Aedes aegypti 5575533 (GDP-mannose pyrophosphorylase A)

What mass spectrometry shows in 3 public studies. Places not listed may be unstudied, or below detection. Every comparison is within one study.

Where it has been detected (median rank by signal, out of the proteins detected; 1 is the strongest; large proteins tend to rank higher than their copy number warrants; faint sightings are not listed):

- midgut	#1000 of 2900 (1 study)
- Aag-2 cells	#840 of 1400 (1 study)
- testis (Aedes aegypti with Wolbachia pipientis)	#1500 of 2400 (1 study)